== Os02g0779200 (Os02g0779200 protein) in Oryza sativa ==

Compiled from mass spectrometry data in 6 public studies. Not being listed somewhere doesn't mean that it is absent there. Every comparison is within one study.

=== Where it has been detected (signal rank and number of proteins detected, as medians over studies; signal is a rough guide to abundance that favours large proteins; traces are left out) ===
- shoot: rank 610 of 4300 (1 study)
- shoot (Oryza sativa with Rhizoctonia solani): rank 650 of 4300 (1 study)
- leaf: rank 1100 of 7700 (4 studies, 610 to 2300)
- seedling: rank 830 of 4200 (1 study)
- seed: rank 1800 of 6000 (1 study)

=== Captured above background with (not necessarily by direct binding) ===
- pull-down from GPX1-overexpressing line vs wild type [pull-downs from native extracts of 2-week-old rice seedlings]: 3.2x (n=3)